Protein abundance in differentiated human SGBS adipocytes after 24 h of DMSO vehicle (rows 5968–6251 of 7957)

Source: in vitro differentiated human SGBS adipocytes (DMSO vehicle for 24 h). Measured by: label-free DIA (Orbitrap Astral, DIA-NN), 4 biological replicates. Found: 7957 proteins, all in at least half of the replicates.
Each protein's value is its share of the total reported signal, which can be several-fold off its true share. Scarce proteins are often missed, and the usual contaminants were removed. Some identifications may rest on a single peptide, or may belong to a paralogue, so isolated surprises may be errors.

GATOR1 complex protein NPRL2 (NPRL2)  2.1 ppm
Ribosome biogenesis protein WDR12 (WDR12)  2.1 ppm
Upstream-binding protein 1 (UBP1)  2.1 ppm
Zinc finger C2HC domain-containing protein 1A (ZC2HC1A)  2.1 ppm
Muskelin (MKLN1)  2.1 ppm
Proline-rich protein PRCC (PRCC)  2.1 ppm
Adenylate cyclase type 6 (ADCY6)  2.1 ppm
Zinc finger SWIM domain-containing protein 8 (ZSWIM8)  2.1 ppm
Nucleobindin-2 (NUCB2)  2 ppm
Transforming acidic coiled-coil-containing protein 1 (TACC1)  2 ppm
DNA polymerase subunit gamma-2 (POLG2)  2 ppm
Multiple epidermal growth factor-like domains protein 8 (MEGF8)  2 ppm
Protein O-mannosyl-transferase TMEM260 (TMEM260)  2 ppm
Replication termination factor 2 (RTF2)  2 ppm
Exportin-6 (XPO6)  2 ppm
Transcriptional repressor CTCF (CTCF)  2 ppm
Diphosphoinositol polyphosphate phosphohydrolase NUDT4B (NUDT4B)  2 ppm
E3 ubiquitin-protein ligase RBBP6 (RBBP6)  2 ppm
F-box only protein 4 (FBXO4)  2 ppm
Transcriptional repressor p66-beta (GATAD2B)  2 ppm
Integrator complex subunit 6 (INTS6)  2 ppm
Threonylcarbamoyladenosine tRNA methylthiotransferase (CDKAL1)  2 ppm
Ribonucleoprotein PTB-binding 2 (RAVER2)  2 ppm
Survival of motor neuron-related-splicing factor 30 (SMNDC1)  2 ppm
Mitochondrial protein C2orf69 (C2orf69)  2 ppm
Regulator of nonsense transcripts 3A (UPF3A)  2 ppm
Four and a half LIM domains protein 3 (FHL3)  2 ppm
E3 ubiquitin ligase RNF121 (RNF121)  2 ppm
SH3 domain-binding protein 5-like (SH3BP5L)  2 ppm
D-ribitol-5-phosphate cytidylyltransferase (CRPPA)  2 ppm
RISC-loading complex subunit TARBP2 (TARBP2)  2 ppm
FAST kinase domain-containing protein 3, mitochondrial (FASTKD3)  2 ppm
Atlastin-1 (ATL1)  2 ppm
SAP30-binding protein (SAP30BP)  2 ppm
Zinc fingers and homeoboxes protein 3 (ZHX3)  2 ppm
Pre-mRNA-splicing factor RBM22 (RBM22)  2 ppm
Protein canopy homolog 2 (CNPY2)  2 ppm
MAP kinase-activated protein kinase 5 (MAPKAPK5)  2 ppm
Core-binding factor subunit beta (CBFB)  2 ppm
Solute carrier family 67 member A1 (SLC67A1)  2 ppm
E3 ubiquitin-protein ligase parkin (PRKN)  2 ppm
Mediator of RNA polymerase II transcription subunit 4 (MED4)  2 ppm
SUN domain-containing protein 1 (SUN1)  2 ppm
Metallophosphoesterase 1 (MPPE1)  2 ppm
Phosphatidylinositol 3,4,5-trisphosphate-dependent Rac exchanger 1 protein (PREX1)  2 ppm
Snurportin-1 (SNUPN)  2 ppm
Synergin gamma (SYNRG)  2 ppm
tRNA pseudouridine synthase Pus10 (PUS10)  2 ppm
Gremlin-1 (GREM1)  2 ppm
OTU domain-containing protein 4 (OTUD4)  2 ppm
Protein NCBP2AS2 (NCBP2AS2)  2 ppm
F-box only protein 11 (FBXO11)  2 ppm
Nucleolar complex protein 4 homolog (NOC4L)  2 ppm
Peptidyl-prolyl cis-trans isomerase-like 4 (PPIL4)  2 ppm
Vacuolar fusion protein MON1 homolog A (MON1A)  2 ppm
Ras-related protein Rab-6B (RAB6B)  1.9 ppm
Abl interactor 2 (ABI2)  1.9 ppm
Leucine-rich repeat-containing protein 4C (LRRC4C)  1.9 ppm
Insulin-like growth factor 2 (IGF2)  1.9 ppm
Zinc-alpha-2-glycoprotein (AZGP1)  1.9 ppm
TP53-binding protein 1 (TP53BP1)  1.9 ppm
Thrombospondin type-1 domain-containing protein 4 (THSD4)  1.9 ppm
Complement C1r subcomponent (C1R)  1.9 ppm
DNA replication licensing factor MCM2 (MCM2)  1.9 ppm
Transmembrane protein 237 (TMEM237)  1.9 ppm
Transmembrane and coiled-coil domain-containing protein 4 (TMCO4)  1.9 ppm
Paired mesoderm homeobox protein 1 (PRRX1)  1.9 ppm
Leptin receptor gene-related protein (LEPROT)  1.9 ppm
AN1-type zinc finger protein 1 (ZFAND1)  1.9 ppm
Transcription factor RelB (RELB)  1.9 ppm
DNA/RNA-binding protein KIN17 (KIN)  1.9 ppm
Rho-related GTP-binding protein RhoE (RND3)  1.9 ppm
2-(3-amino-3-carboxypropyl)histidine synthase subunit 1 (DPH1)  1.9 ppm
TOX high mobility group box family member 4 (TOX4)  1.9 ppm
Non-homologous end-joining factor 1 (NHEJ1)  1.9 ppm
GAS2-like protein 2 (GAS2L2)  1.9 ppm
Sorcin (SRI)  1.9 ppm
Shiftless antiviral inhibitor of ribosomal frameshifting protein (SHFL)  1.9 ppm
U5 small nuclear ribonucleoprotein TSSC4 (TSSC4)  1.9 ppm
Eukaryotic translation initiation factor 2-alpha kinase 3 (EIF2AK3)  1.9 ppm
Protease-associated domain-containing protein 1 (PRADC1)  1.9 ppm
Protein-L-histidine N-pros-methyltransferase (METTL9)  1.9 ppm
Uncharacterized protein C6orf47 (C6orf47)  1.9 ppm
Protein FAM13A (FAM13A)  1.9 ppm
Transcription termination factor 2 (TTF2)  1.9 ppm
Fermitin family homolog 1 (FERMT1)  1.9 ppm
TNFAIP3-interacting protein 1 (TNIP1)  1.9 ppm
Rap guanine nucleotide exchange factor 1 (RAPGEF1)  1.9 ppm
Aquaporin-11 (AQP11)  1.9 ppm
Arf-GAP with coiled-coil, ANK repeat and PH domain-containing protein 3 (ACAP3)  1.9 ppm
TNF receptor-associated factor 6 (TRAF6)  1.9 ppm
Serpin B7 (SERPINB7)  1.9 ppm
DNA mismatch repair protein Msh3 (MSH3)  1.9 ppm
Protein CLN8 (CLN8)  1.9 ppm
Ubiquinol-cytochrome c reductase complex assembly factor 6 (UQCC6)  1.8 ppm
Serine/threonine-protein kinase STK11 (STK11)  1.8 ppm
General transcription and DNA repair factor IIH helicase/translocase subunit XPB (ERCC3)  1.8 ppm
Sentrin-specific protease 8 (SENP8)  1.8 ppm
Kinetochore-associated protein NSL1 homolog (NSL1)  1.8 ppm
Zinc finger protein 148 (ZNF148)  1.8 ppm
GPI ethanolamine phosphate transferase 1 (PIGN)  1.8 ppm
TATA-binding protein-associated factor 172 (BTAF1)  1.8 ppm
tRNA dimethylallyltransferase (TRIT1)  1.8 ppm
Methyl-CpG-binding domain protein 1 (MBD1)  1.8 ppm
Ribulose-phosphate 3-epimerase (RPE)  1.8 ppm
Ribosome biogenesis protein NOP53 (NOP53)  1.8 ppm
NEDD4-binding protein 1 (N4BP1)  1.8 ppm
Interferon-induced 35 kDa protein (IFI35)  1.8 ppm
DNA polymerase delta subunit 2 (POLD2)  1.8 ppm
GATOR1 complex protein NPRL3 (NPRL3)  1.8 ppm
Protocadherin-7 (PCDH7)  1.8 ppm
B-cell lymphoma 6 protein (BCL6)  1.8 ppm
Suppressor of SWI4 1 homolog (PPAN)  1.8 ppm
Disintegrin and metalloproteinase domain-containing protein 15 (ADAM15)  1.8 ppm
Ribonuclease P protein subunit p25 (RPP25)  1.8 ppm
Cyclin-dependent kinase inhibitor 1B (CDKN1B)  1.8 ppm
NADH dehydrogenase [ubiquinone] 1 beta subcomplex subunit 8, mitochondrial (NDUFB8)  1.8 ppm
Golgi membrane protein 1 (GOLM1)  1.8 ppm
DNA ligase 3 (LIG3)  1.8 ppm
Death domain-associated protein 6 (DAXX)  1.8 ppm
Mirror-image polydactyly gene 1 protein (MIPOL1)  1.8 ppm
Ethanolamine kinase 1 (ETNK1)  1.8 ppm
Phospholemman (FXYD1)  1.8 ppm
RNA 3'-terminal phosphate cyclase-like protein (RCL1)  1.8 ppm
Wings apart-like protein homolog (WAPL)  1.8 ppm
Sperm-associated antigen 1 (SPAG1)  1.8 ppm
Solute carrier family 35 member G1 (SLC35G1)  1.8 ppm
Ras-related protein Rab-27A (RAB27A)  1.8 ppm
High mobility group protein HMGI-C (HMGA2)  1.8 ppm
Cyclin-dependent kinase inhibitor 1 (CDKN1A)  1.8 ppm
Ankyrin repeat domain-containing protein 40 (ANKRD40)  1.8 ppm
Nuclear receptor coactivator 2 (NCOA2)  1.8 ppm
Polyamine-transporting ATPase 13A3 (ATP13A3)  1.8 ppm
S-phase kinase-associated protein 1 (SKP1)  1.8 ppm
Serine/threonine-protein phosphatase 4 regulatory subunit 2 (PPP4R2)  1.8 ppm
Bridging integrator 3 (BIN3)  1.8 ppm
BTB/POZ domain-containing protein KCTD9 (KCTD9)  1.8 ppm
TBC1 domain family member 2A (TBC1D2)  1.8 ppm
Protein-tyrosine kinase 6 (PTK6)  1.8 ppm
High affinity cAMP-specific and IBMX-insensitive 3',5'-cyclic phosphodiesterase 8A (PDE8A)  1.8 ppm
Ribonucleoprotein PTB-binding 1 (RAVER1)  1.7 ppm
Proteasome assembly chaperone 4 (PSMG4)  1.7 ppm
Nucleotide sugar transporter SLC35D1 (SLC35D1)  1.7 ppm
Fas apoptotic inhibitory molecule 1 (FAIM)  1.7 ppm
LYR motif-containing protein 9 (LYRM9)  1.7 ppm
Mothers against decapentaplegic homolog 3 (SMAD3)  1.7 ppm
Uncharacterized protein KIAA0513 (KIAA0513)  1.7 ppm
UBX domain-containing protein 2A (UBXN2A)  1.7 ppm
Thyrotropin receptor (TSHR)  1.7 ppm
G-protein-signaling modulator 1 (GPSM1)  1.7 ppm
Threonylcarbamoyl-AMP synthase (YRDC)  1.7 ppm
RING finger protein unkempt homolog (UNK)  1.7 ppm
Calmegin (CLGN)  1.7 ppm
Microfibrillar-associated protein 2 (MFAP2)  1.7 ppm
Succinate dehydrogenase assembly factor 3, mitochondrial (SDHAF3)  1.7 ppm
3'-5' exoribonuclease HELZ2 (HELZ2)  1.7 ppm
CCR4-NOT transcription complex subunit 6-like (CNOT6L)  1.7 ppm
Mediator of RNA polymerase II transcription subunit 16 (MED16)  1.7 ppm
Solute carrier family 41 member 3 (SLC41A3)  1.7 ppm
Glutathione-specific gamma-glutamylcyclotransferase 2 (CHAC2)  1.7 ppm
Beclin 1-associated autophagy-related key regulator (ATG14)  1.7 ppm
Peroxisomal targeting signal 1 receptor (PEX5)  1.7 ppm
Cyclin-dependent kinase 2 (CDK2)  1.7 ppm
Baculoviral IAP repeat-containing protein 2 (BIRC2)  1.7 ppm
Uncharacterized protein C11orf96 (C11orf96)  1.7 ppm
Laforin (EPM2A)  1.7 ppm
Nurim (NRM)  1.7 ppm
AP-5 complex subunit beta-1 (AP5B1)  1.7 ppm
Insulin-like growth factor-binding protein 4 (IGFBP4)  1.7 ppm
EH domain-containing protein 3 (EHD3)  1.7 ppm
DNA polymerase iota (POLI)  1.7 ppm
Integrator complex subunit 9 (INTS9)  1.7 ppm
Ashwin (C2orf49)  1.7 ppm
Phospholipase ABHD3 (ABHD3)  1.7 ppm
ATP-binding cassette sub-family A member 6 (ABCA6)  1.7 ppm
Crooked neck-like protein 1 (CRNKL1)  1.7 ppm
Tetratricopeptide repeat protein 21B (TTC21B)  1.7 ppm
Protein PET100 homolog, mitochondrial (PET100)  1.7 ppm
HEAT repeat-containing protein 1 (HEATR1)  1.7 ppm
Coiled-coil domain-containing protein 28A (CCDC28A)  1.7 ppm
Galectin-8 (LGALS8)  1.7 ppm
tRNA-uridine aminocarboxypropyltransferase 2 (DTWD2)  1.7 ppm
Tripartite motif-containing protein 2 (TRIM2)  1.7 ppm
Tumor necrosis factor receptor superfamily member 1A (TNFRSF1A)  1.7 ppm
mRNA decay activator protein ZFP36L1 (ZFP36L1)  1.7 ppm
Sarcosine dehydrogenase, mitochondrial (SARDH)  1.7 ppm
Group XIIA secretory phospholipase A2 (PLA2G12A)  1.7 ppm
Cytosolic iron-sulfur assembly component 2A (CIAO2A)  1.7 ppm
Phosphatidylserine synthase 1 (PTDSS1)  1.7 ppm
NFU1 iron-sulfur cluster scaffold homolog, mitochondrial (NFU1)  1.7 ppm
Vacuolar fusion protein MON1 homolog B (MON1B)  1.7 ppm
Protein phosphatase 1 regulatory subunit 12B (PPP1R12B)  1.6 ppm
Mitogen-activated protein kinase-binding protein 1 (MAPKBP1)  1.6 ppm
Mitogen-activated protein kinase kinase kinase 7 (MAP3K7)  1.6 ppm
Serine palmitoyltransferase 2 (SPTLC2)  1.6 ppm
Cyclin-dependent kinase inhibitor 2A (CDKN2A)  1.6 ppm
Protein Aster-A (GRAMD1A)  1.6 ppm
Putative hydroxypyruvate isomerase (HYI)  1.6 ppm
Actin filament-associated protein 1-like 1 (AFAP1L1)  1.6 ppm
Proton-coupled zinc antiporter SLC30A5 (SLC30A5)  1.6 ppm
Protein WWC2 (WWC2)  1.6 ppm
Centromere protein V (CENPV)  1.6 ppm
Tyrosine-protein phosphatase non-receptor type 14 (PTPN14)  1.6 ppm
Glucose-induced degradation protein 4 homolog (GID4)  1.6 ppm
Histone acetyltransferase type B catalytic subunit (HAT1)  1.6 ppm
Protein arginine N-methyltransferase 7 (PRMT7)  1.6 ppm
Interferon-induced protein with tetratricopeptide repeats 2 (IFIT2)  1.6 ppm
Guanine nucleotide exchange factor for Rab-3A (RAB3IL1)  1.6 ppm
Zinc finger protein ZPR1 (ZPR1)  1.6 ppm
CDK-activating kinase assembly factor MAT1 (MNAT1)  1.6 ppm
T-complex protein 1 subunit zeta-2 (CCT6B)  1.6 ppm
N-alpha-acetyltransferase 80 (NAA80)  1.6 ppm
ATP-binding cassette sub-family A member 2 (ABCA2)  1.6 ppm
5-taurinomethyluridine-[tRNA] synthase subunit GTPB3, mitochondrial (GTPBP3)  1.6 ppm
Succinate dehydrogenase assembly factor 1, mitochondrial (SDHAF1)  1.6 ppm
Calcium-binding protein 39-like (CAB39L)  1.6 ppm
Pseudouridine-5'-phosphatase (PUDP)  1.6 ppm
Endothelial protein C receptor (PROCR)  1.6 ppm
Phosphatidylinositol N-acetylglucosaminyltransferase subunit H (PIGH)  1.6 ppm
UbiA prenyltransferase domain-containing protein 1 (UBIAD1)  1.6 ppm
Lumican (LUM)  1.6 ppm
Sugar phosphate exchanger 3 (SLC37A3)  1.6 ppm
Nectin-3 (NECTIN3)  1.6 ppm
DNA-directed RNA polymerases I, II, and III subunit RPABC5 (POLR2L)  1.6 ppm
Sperm-associated antigen 7 (SPAG7)  1.6 ppm
Sodium/potassium-transporting ATPase subunit alpha-2 (ATP1A2)  1.6 ppm
Ferry endosomal RAB5 effector complex subunit 3 (FERRY3)  1.6 ppm
General transcription factor 3C polypeptide 4 (GTF3C4)  1.6 ppm
Protrudin (ZFYVE27)  1.6 ppm
Multifunctional methyltransferase subunit TRM112-like protein (TRMT112)  1.6 ppm
RNA-binding protein 6 (RBM6)  1.6 ppm
Zinc finger MYM-type protein 4 (ZMYM4)  1.6 ppm
Apolipoprotein L6 (APOL6)  1.6 ppm
Solute carrier family 25 member 33 (SLC25A33)  1.6 ppm
Small integral membrane protein 10-like protein 1 (SMIM10L1)  1.6 ppm
Sodium-dependent phosphate transporter 1 (SLC20A1)  1.6 ppm
DENN domain-containing protein 5A (DENND5A)  1.6 ppm
Lysosomal-associated transmembrane protein 4A (LAPTM4A)  1.6 ppm
Polyhomeotic-like protein 1 (PHC1)  1.6 ppm
Growth factor receptor-bound protein 14 (GRB14)  1.6 ppm
Exostosin-like 3 (EXTL3)  1.6 ppm
DNA-directed RNA polymerase III subunit RPC5 (POLR3E)  1.6 ppm
Putative peptidyl-tRNA hydrolase PTRHD1 (PTRHD1)  1.5 ppm
Lipoyl synthase, mitochondrial (LIAS)  1.5 ppm
Aryl hydrocarbon receptor (AHR)  1.5 ppm
Non-lysosomal glucosylceramidase (GBA2)  1.5 ppm
Elastin (ELN)  1.5 ppm
Inositol-trisphosphate 3-kinase B (ITPKB)  1.5 ppm
Serglycin (SRGN)  1.5 ppm
Protein unc-93 homolog B1 (UNC93B1)  1.5 ppm
Cytosolic arginine sensor for mTORC1 subunit 2 (CASTOR2)  1.5 ppm
Voltage-dependent calcium channel gamma-like subunit (TMEM37)  1.5 ppm
cGMP-specific 3',5'-cyclic phosphodiesterase (PDE5A)  1.5 ppm
Arsenite methyltransferase (AS3MT)  1.5 ppm
Acyl-CoA-binding domain-containing protein 6 (ACBD6)  1.5 ppm
Transmembrane protein 263 (TMEM263)  1.5 ppm
DNA-directed RNA polymerase I subunit RPA49 (POLR1E)  1.5 ppm
tRNA-queuosine alpha-mannosyltransferase (GTDC1)  1.5 ppm
Ubiquitin thioesterase OTU1 (YOD1)  1.5 ppm
Cysteine protease ATG4A (ATG4A)  1.5 ppm
Vacuolar protein sorting-associated protein 54 (VPS54)  1.5 ppm
DET1- and DDB1-associated protein 1 (DDA1)  1.5 ppm
Membrane-bound transcription factor site-2 protease (MBTPS2)  1.5 ppm
Ras-related protein Rab-28 (RAB28)  1.5 ppm
Importin subunit alpha-6 (KPNA5)  1.5 ppm
Zinc finger MYM-type protein 3 (ZMYM3)  1.5 ppm
DBH-like monooxygenase protein 1 (MOXD1)  1.5 ppm
Prostaglandin-H2 D-isomerase (PTGDS)  1.5 ppm
Phospholipid scramblase 1 (PLSCR1)  1.5 ppm
Essential MCU regulator, mitochondrial (SMDT1)  1.5 ppm
Cytochrome c oxidase subunit 6A1, mitochondrial (COX6A1)  1.5 ppm
Serine/threonine-protein kinase D2 (PRKD2)  1.5 ppm
Phospholipase B-like 1 (PLBD1)  1.5 ppm
CCAAT/enhancer-binding protein zeta (CEBPZ)  1.5 ppm
E3 ubiquitin-protein ligase RNF149 (RNF149)  1.5 ppm
Matrix metalloproteinase-15 (MMP15)  1.5 ppm
Centrosomal protein 43 (CEP43)  1.5 ppm
Autophagy-related protein 2 homolog A (ATG2A)  1.5 ppm
Protein spire homolog 1 (SPIRE1)  1.5 ppm
Serine/threonine-protein kinase Nek4 (NEK4)  1.5 ppm
E3 ubiquitin-protein ligase PDZRN3 (PDZRN3)  1.5 ppm
Solute carrier family 35 member F5 (SLC35F5)  1.5 ppm
Coenzyme Q-binding protein COQ10 homolog A, mitochondrial (COQ10A)  1.5 ppm
Dual specificity protein phosphatase 22 (DUSP22)  1.5 ppm